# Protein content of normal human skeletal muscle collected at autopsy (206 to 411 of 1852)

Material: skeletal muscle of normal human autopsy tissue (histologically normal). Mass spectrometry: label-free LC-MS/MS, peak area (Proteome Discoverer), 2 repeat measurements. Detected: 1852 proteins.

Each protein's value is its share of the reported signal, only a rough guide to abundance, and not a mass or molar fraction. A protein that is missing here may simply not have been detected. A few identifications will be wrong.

PPIA	0.053%
CA1	0.052%
NEB	0.052%
NDRG2	0.052%
RTN2	0.052%
ATP5PD	0.051%
FBP2	0.05%
SELENBP1	0.049%
ST13	0.049%
FGB	0.049%
ACTN1	0.049%
ACTN4	0.049%
HP	0.049%
GPD1	0.049%
HSP90AB3P	0.048%
S100A6	0.047%
FHL3	0.047%
OGDHL	0.047%
P4HB	0.046%
GYS1	0.046%
TMT1A	0.046%
ARL6IP5	0.045%
ORM1	0.045%
HRC	0.044%
RPLP2	0.044%
SUCLA2	0.044%
HINT1	0.044%
NDUFS1	0.044%
MT1G	0.043%
HSDL2	0.043%
MUSTN1	0.043%
GRID2	0.043%
SMPX	0.042%
PLEC	0.042%
CYCS	0.041%
EEF2	0.041%
GSTM3	0.041%
GSTO1	0.041%
GPD1L	0.041%
IDH1	0.04%
RPS5	0.04%
ATP5F1C	0.04%
ALDH5A1	0.04%
ACOT1	0.04%
SLC25A3	0.04%
COX5A	0.039%
EEF1D	0.039%
COL6A1	0.038%
NNT	0.037%
ANXA6	0.037%
NDUFS3	0.037%
ACAA2	0.037%
HSP90B1	0.036%
UBA1	0.036%
NDUFA4	0.035%
ETFB	0.035%
S100A1	0.035%
COX6C	0.035%
CFL1	0.034%
GRHPR	0.034%
ATP5PF	0.034%
DLST	0.034%
PMP2	0.034%
PHPT1	0.034%
GLO1	0.033%
PCMT1	0.033%
NDUFV2	0.032%
CYC1	0.032%
HPR	0.032%
TNNI1	0.032%
NIPSNAP2	0.031%
UQCRB	0.031%
TNNT1	0.031%
ANXA2	0.031%
NACA	0.031%
BIN1	0.031%
TXN	0.03%
PFN2	0.03%
FGG	0.029%
SLC25A11	0.029%
MACROD1	0.029%
PHB2	0.029%
PRDX5	0.029%
UQCRQ	0.028%
HNRNPK	0.028%
STIP1	0.028%
ACSL1	0.028%
SUCLG1	0.028%
TUBB	0.028%
TUBB4B	0.028%
ATP5PO	0.027%
ARHGDIA	0.027%
PCBP1	0.027%
MYH11	0.027%
MYH14	0.027%
MYH10	0.027%
MYH9	0.027%
CRAT	0.026%
TUBB2A	0.026%
TUBB2B	0.026%
ATP5MG	0.026%
SDHA	0.026%
CMBL	0.026%
PRKACA	0.026%
FABP4	0.026%
EEF1G	0.026%
NSFL1C	0.026%
UQCR10	0.026%
QDPR	0.026%
RPLP1	0.025%
HEBP2	0.025%
UQCRFS1	0.025%
TUBB3	0.025%
PPP2CA	0.025%
PSAP	0.024%
ATP1A2	0.024%
IGLC2	0.024%
ETFDH	0.024%
HSP90AB4P	0.024%
ALDH9A1	0.023%
CAVIN1	0.023%
ADH5	0.023%
RPSA	0.023%
DUSP3	0.023%
PRPH	0.023%
ACYP2	0.023%
EEF1B2	0.023%
CYB5R1	0.023%
PPP2R1A	0.023%
LUM	0.023%
PRKAR2A	0.022%
PPP2CB	0.022%
AHSG	0.022%
IDI2	0.022%
LANCL1	0.022%
PSMB3	0.022%
EIF5A	0.022%
TCAP	0.022%
H4C1	0.021%
ASPH	0.021%
OXCT1	0.021%
PHB1	0.021%
CSTB	0.021%
ATP1B1	0.021%
ESD	0.021%
AMPD1	0.021%
RYR1	0.021%
FGA	0.02%
DGLUCY	0.02%
COL6A2	0.02%
SDHB	0.02%
HMGB1	0.019%
PDHX	0.019%
UQCRFS1P1	0.019%
ATP12A	0.019%
XPNPEP3	0.019%
BAG3	0.019%
SGCG	0.019%
RACK1	0.019%
BLVRB	0.019%
MYBPC2	0.019%
COQ3	0.018%
PZP	0.018%
CUTC	0.018%
HSP90AA5P	0.018%
SMYD1	0.018%
MAP4	0.018%
KGD4	0.018%
GC	0.018%
HINT2	0.018%
ANXA5	0.018%
SLC25A12	0.018%
SYNM	0.018%
NDUFA13	0.018%
HSPB2	0.018%
PDLIM1	0.018%
ATP1A3	0.018%
GAPDHS	0.018%
ATP5F1E	0.018%
ECI2	0.018%
ACSL5	0.017%
IDH3A	0.017%
MYOM3	0.017%
ACADS	0.017%
PREP	0.017%
PSMA8	0.017%
UCHL1	0.017%
ATP5PB	0.017%
DCXR	0.017%
GATD3B	0.017%
DCN	0.017%
HIBADH	0.017%
HMGCL	0.017%
PRKAR2B	0.017%
GDI2	0.017%
CD59	0.017%
RPLP0	0.017%
TPPP3	0.017%
DPYSL3	0.017%
PSMA7	0.017%
CTSD	0.017%
FKBP3	0.017%
TNNC2	0.017%
HSPE1	0.017%
GLUL	0.016%
UBE2D2	0.016%